== nfh-2 14-3-3 family protein 7, Neurospora crassa ==

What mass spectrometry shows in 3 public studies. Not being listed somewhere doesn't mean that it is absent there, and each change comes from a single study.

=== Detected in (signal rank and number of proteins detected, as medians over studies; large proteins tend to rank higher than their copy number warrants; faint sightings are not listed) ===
* conidia [#54 of 3600 (1 study)]
* cultured cells [#71 of 3200 (2 studies, 44 to 98)]
* mycelium [#120 of 3600 (1 study)]